NOMO1 (BOS complex subunit NOMO1) in Homo sapiens (entries 1 to 194 of 388)

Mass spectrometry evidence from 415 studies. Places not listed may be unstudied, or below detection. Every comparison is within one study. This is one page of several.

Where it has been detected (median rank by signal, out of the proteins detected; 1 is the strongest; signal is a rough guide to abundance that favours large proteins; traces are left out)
myospheres | rank 76 of 2500 (1 study)
TIG-3 cells | rank 160 of 6700 (1 study)
proximal tubular epithelial cells | rank 250 of 6400 (1 study)
SF188 cells | rank 210 of 2800 (1 study)
HFF-1 cells (Homo sapiens with Human betaherpesvirus 5) | rank 290 of 5100 (1 study)
OV231 cells | rank 380 of 7200 (1 study)
KBM-7 cells | rank 480 of 7500 (1 study)
hepatic stellate cells | rank 460 of 6400 (1 study)
aortic smooth muscle cells | rank 420 of 5300 (1 study)
glioblastoma stem cells | rank 300 of 2500 (1 study)
bone marrow plasma cells | rank 410 of 3900 (1 study)
kidney tubular epithelial cells | rank 640 of 9200 (1 study)
iPSC-derived astrocytes | rank 560 of 6800 (3 studies, 550 to 3900)
OVCAR-3 cells | rank 590 of 7300 (1 study)
SK-N-SH cells (Homo sapiens with Japanese encephalitis virus) | rank 390 of 3200 (1 study)
liver sinusoidal endothelial cells | rank 590 of 6800 (1 study)
HFFF2 cells (Homo sapiens with Human betaherpesvirus 5) | rank 590 of 6800 (1 study)
stem cell-derived cerebral organoids | rank 530 of 5600 (1 study)
BPH1 cells | rank 300 of 1600 (1 study)
BT-20 cells | rank 700 of 8100 (1 study)
naive pluripotent stem cells | rank 530 of 4300 (1 study)
KM12L4a cells | rank 620 of 5600 (1 study)
SK-N-SH cells (Homo sapiens with West Nile virus) | rank 490 of 3200 (1 study)
liver spheroids | rank 670 of 5900 (1 study)
SK-N-SH cells | rank 510 of 3300 (1 study)
midbrain organoids | rank 710 of 6300 (1 study)
PEO1 cells | rank 710 of 6300 (1 study)
K029A cells | rank 760 of 6600 (1 study)
WM239A cells | rank 800 of 7200 (1 study)
GAMG cells | rank 830 of 7400 (1 study)
U-87 MG cells | rank 860 of 7900 (2 studies, 830 to 900)
brain microvascular endothelial cells | rank 810 of 6500 (2 studies, 620 to 1000)
MCF7-TR cells | rank 360 of 1300 (1 study)
gingival epithelial cells | rank 340 of 1100 (1 study)
A549-hACE2 cells | rank 840 of 6700 (1 study)
BeWo b30 cells | rank 650 of 4000 (1 study)
MFM223 and MDA-MB-231 cells | rank 870 of 6900 (1 study)
A549-hACE2 cells (Homo sapiens with Severe acute respiratory syndrome coronavirus 2) | rank 880 of 6700 (1 study)
AGS cells | rank 770 of 5200 (2 studies, 530 to 1000)
coronary artery smooth muscle cells | rank 670 of 3800 (1 study)
T-REx-293 cells | rank 780 of 5200 (1 study)
HFFF2 cells | rank 890 of 6700 (1 study)
H441 cells | rank 810 of 5500 (2 studies, 350 to 1300)
KM12 cells | rank 920 of 6700 (1 study)
RKO cells | rank 820 of 5200 (5 studies, 690 to 2900)
CHP-212 cells | rank 500 of 1900 (1 study)
SEM cells | rank 1000 of 8100 (1 study)
pancreas | rank 700 of 3600 (6 studies, 400 to 4100)
pancreatic islets | rank 970 of 6900 (1 study)
pancreatic neuroendocrine neoplasm | rank 980 of 7000 (1 study)
colon organoids | rank 880 of 5400 (2 studies, 350 to 1400)
prefrontal cortex | rank 1100 of 8500 (1 study)
craniopharyngioma | rank 730 of 3600 (1 study)
OVCAR-8 cells | rank 990 of 6300 (2 studies, 690 to 1300)
LP-1 cells | rank 1100 of 8100 (1 study)
RC-K8 cells | rank 1100 of 7800 (1 study)
colorectal cancer organoids | rank 1000 of 6400 (1 study)
iPSC-derived myoblasts | rank 980 of 5700 (1 study)
SK-MEL-239 cells | rank 900 of 4700 (1 study)
SW480 and SW620 cells | rank 800 of 3700 (1 study)
monocyte-derived macrophages | rank 840 of 4000 (4 studies, 530 to 1000)
RD cells (Homo sapiens with Enterovirus A71) | rank 680 of 2600 (1 study)
adrenal gland | rank 1100 of 6300 (3 studies, 1000 to 1500)
OPM-2 cells | rank 1200 of 8100 (1 study)
A549 cells (Homo sapiens with Influenza A virus) | rank 1300 of 8600 (3 studies, 950 to 1900)
breast tumor | rank 960 of 4700 (4 studies, 590 to 1600)
SeAx cells | rank 830 of 3500 (1 study)
Merkel cell carcinoma xenograft tumor (Homo sapiens with Mus musculus) | rank 1500 of 11000 (1 study)
bronchoalveolar lavage fluid | rank 960 of 4600 (1 study)
AsPC-1 cells | rank 1200 of 6700 (1 study)
patient-derived tumoroids | rank 1200 of 6600 (1 study)
EGI-1 cells | rank 1100 of 5800 (1 study)
pancreatic β-like cell spheroids | rank 700 of 2400 (1 study)
podocytes | rank 780 of 2900 (1 study)
SUM159PT cells | rank 1200 of 6400 (2 studies, 720 to 1600)
SK-OV-3 cells | rank 1000 of 4900 (2 studies, 640 to 1400)
HMy2.C1R cells | rank 1300 of 7700 (1 study)
metastatic pancreatic ductal adenocarcinoma tumor | rank 1200 of 7000 (1 study)
KM12SM cells | rank 1200 of 6700 (1 study)
aortic endothelial cells | rank 900 of 3700 (1 study)
PNT1A cells | rank 1100 of 5300 (1 study)
KM12C cells | rank 1200 of 6800 (1 study)
cardiac fibroblasts | rank 960 of 3900 (1 study)
SK-N-BE(2) cells (Homo sapiens with Human alphaherpesvirus 3) | rank 1100 of 5600 (1 study)
OV81.2 cells | rank 1300 of 7200 (1 study)
PC-3 cells | rank 1300 of 6600 (4 studies, 1100 to 1700)
cancer cell lines | rank 1300 of 7300 (1 study)
SCC61 cells | rank 910 of 3300 (1 study)
Huh7 cells | rank 1300 of 6900 (3 studies, 810 to 4200)
HEK293 cells | rank 1300 of 6600 (16 studies, middle half 920 to 1900)
CD8+ T cells | rank 900 of 2900 (1 study)
hCMEC/D3 cells | rank 1200 of 5500 (2 studies, 860 to 1600)
PANC-1 cells | rank 1500 of 7800 (3 studies, 830 to 4500)
Mast97 cells | rank 1600 of 8700 (1 study)
U2OS cells | rank 1400 of 7100 (6 studies, 640 to 6200)
exocrine pancreas parenchyma | rank 870 of 2500 (1 study)
NCI-H838 cells | rank 990 of 3100 (1 study)
H1299 cells | rank 1500 of 7500 (2 studies, 1200 to 1800)
iPSC-derived cardiomyocyte differentiation culture | rank 1200 of 4400 (1 study)
keratinocytes | rank 1100 of 3800 (3 studies, 930 to 2100)
NCI-H1975 cells | rank 990 of 3000 (1 study)
JSQ-3 cells | rank 1000 of 3300 (1 study)
A549 cells | rank 1600 of 7300 (13 studies, middle half 1100 to 2200)
Jurkat cells | rank 1500 of 6500 (5 studies, 790 to 5700)
22Rv1 cells | rank 1300 of 5100 (5 studies, 730 to 2500)
MAST109 cells | rank 1800 of 8700 (1 study)
KCNR cells | rank 1800 of 8700 (1 study)
DLD-1 cells | rank 1300 of 4600 (3 studies, 1200 to 1900)
A549 cells (Homo sapiens with Influenza B virus) | rank 1400 of 5300 (1 study)
MCF10A cells | rank 1100 of 3300 (4 studies, 940 to 1400)
LPS141 cells | rank 1600 of 6600 (1 study)
stem cell-derived cardiomyocyte aggregates | rank 1200 of 4000 (1 study)
trophoblast stem cells | rank 1300 of 4400 (1 study)
right atrium | rank 1400 of 5200 (1 study)
RPMI 8226 cells | rank 790 of 1600 (1 study)
SK-MEL-2 cells | rank 1600 of 6600 (1 study)
lung | rank 1400 of 4700 (3 studies, 1100 to 1700)
A2780 cells | rank 1400 of 4900 (1 study)
iPSC-derived microglia | rank 1700 of 6700 (2 studies, 1200 to 2100)
A375R cells | rank 1500 of 5600 (1 study)
EA.hy926 cells | rank 1800 of 7900 (2 studies, 1100 to 2600)
HCA2 fibroblasts | rank 910 of 2000 (1 study)
HEK293T cells | rank 1600 of 5700 (17 studies, middle half 1100 to 2800)
sonicate fluid | rank 1100 of 2700 (1 study)
cytotrophoblast progenitor cells | rank 1100 of 2900 (1 study)
MelJuSo cells | rank 1700 of 6700 (1 study)
microglia | rank 1800 of 7200 (1 study)
CD8+ CAR-T cells | rank 1700 of 6400 (1 study)
differentiated neural progenitor cells | rank 1600 of 5900 (1 study)
OE33 cells | rank 1300 of 3700 (1 study)
colon goblet cells | rank 1800 of 6800 (1 study)
A375 cells | rank 1700 of 6000 (8 studies, middle half 1400 to 2700)
CD4+ CAR-T cells | rank 1600 of 5100 (1 study)
LGG275 astrocytoma cells | rank 1600 of 5300 (1 study)
SH-SY5Y cells | rank 1800 of 6900 (6 studies, 260 to 4100)
honeycomb cyst airway | rank 1300 of 3500 (1 study)
heart left ventricle | rank 1600 of 5500 (1 study)
transplanted colon organoids | rank 1500 of 4700 (1 study)
C3A cells | rank 1300 of 3400 (1 study)
liver microtissues | rank 820 of 1300 (1 study)
JHOC-5 cells | rank 1600 of 5100 (1 study)
RCC4 cells | rank 1800 of 6300 (1 study)
BE(2)-C cells | rank 1700 of 5400 (2 studies, 1200 to 2200)
KURAMOCHI cells | rank 1600 of 5100 (1 study)
cerebral cortex | rank 1800 of 6200 (2 studies, 1700 to 1800)
olfactory mucosa | rank 1300 of 3300 (1 study)
pancreatic stroma | rank 1000 of 2000 (1 study)
skin mast cells | rank 1200 of 2900 (1 study)
NCM460 cells | rank 850 of 1300 (1 study)
epithelium overlying fibroblastic foci | rank 1200 of 2500 (1 study)
IGROV1 cells | rank 1700 of 5200 (1 study)
SW620 cells | rank 1900 of 6700 (2 studies, 1200 to 2600)
CD4+CCR6+ T cells | rank 1700 of 5000 (1 study)
adipose tissue mast cells | rank 1300 of 3000 (1 study)
interventricular septum | rank 1800 of 5400 (1 study)
leukemic stem/progenitor cells | rank 2100 of 7800 (1 study)
MIA PaCa-2 cells | rank 1900 of 6100 (3 studies, 490 to 4700)
blood | rank 1400 of 3400 (1 study)
blood platelets | rank 1500 of 3700 (2 studies, 1200 to 1700)
CaOV3 cells | rank 1700 of 5000 (1 study)
QH cells | rank 1500 of 3500 (1 study)
HepG2 cells | rank 2200 of 7500 (10 studies, middle half 1200 to 3500)
T cells | rank 1800 of 5100 (3 studies, 1700 to 1900)
exocrine pancreas | rank 1900 of 5800 (2 studies, 500 to 3400)
left ventricle | rank 1800 of 5000 (2 studies, 1700 to 1900)
ES-2 cells | rank 1800 of 4800 (1 study)
patient-derived glioblastoma cells | rank 1700 of 4100 (1 study)
liver | rank 1700 of 4000 (8 studies, middle half 1400 to 1900)
SQ20B cells | rank 1500 of 3200 (1 study)
dermal fibroblasts | rank 2000 of 5800 (5 studies, 620 to 5800)
brain | rank 1900 of 5100 (2 studies, 1800 to 2000)
NIH:OVCAR-3 cells | rank 1900 of 4900 (1 study)
HT-1080 cells | rank 2500 of 8500 (2 studies, 730 to 4200)
HEL cells | rank 2000 of 5500 (1 study)
small airway | rank 1400 of 2600 (1 study)
HCT-15 cells | rank 2100 of 5900 (2 studies, 1800 to 2400)
intestine | rank 1400 of 2600 (1 study)
pancreatic cancer cells | rank 2300 of 7000 (2 studies, 1500 to 3200)
cerebellum | rank 1700 of 3700 (1 study)
MDA-MB-231 cells | rank 1700 of 3800 (8 studies, middle half 1600 to 2300)
hTERT-BJ-5ta fibroblasts | rank 1400 of 2300 (1 study)
mobilized peripheral blood CD34+ cells | rank 2600 of 8300 (1 study)
hippocampal graft (Homo sapiens with Mus musculus) | rank 2500 of 7600 (1 study)
SK-HEP-1 cells | rank 1700 of 3600 (1 study)
prostate cancer cells | rank 2600 of 8400 (2 studies, 1200 to 4000)
memory T cells | rank 2100 of 5500 (1 study)
olfactory bulb | rank 1700 of 3300 (1 study)
temporal cortex | rank 2000 of 4800 (2 studies, 1900 to 2100)
ERα-CALUX cells | rank 2000 of 4700 (1 study)
Caco-2 cells | rank 2300 of 6000 (2 studies, 1100 to 3400)
left ventricle myocardium | rank 1500 of 2700 (2 studies, 1400 to 1600)
placenta | rank 1300 of 2100 (2 studies, 1000 to 1700)
neural stem cell spheroids | rank 1500 of 2600 (1 study)
heart | rank 1600 of 2800 (1 study)